# RPL3, Large ribosomal subunit protein uL3, Macaca fascicularis

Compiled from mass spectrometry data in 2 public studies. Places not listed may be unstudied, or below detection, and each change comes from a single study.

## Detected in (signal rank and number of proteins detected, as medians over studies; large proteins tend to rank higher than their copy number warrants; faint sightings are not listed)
  cerebral cortex  no. 860 of 5300 (1 study)
  spinal cord  no. 1000 of 5200 (1 study)

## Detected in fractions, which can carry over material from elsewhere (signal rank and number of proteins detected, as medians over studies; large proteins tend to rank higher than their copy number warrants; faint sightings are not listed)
  cerebral cortex, synaptosomes  no. 2000 of 7900 (1 study)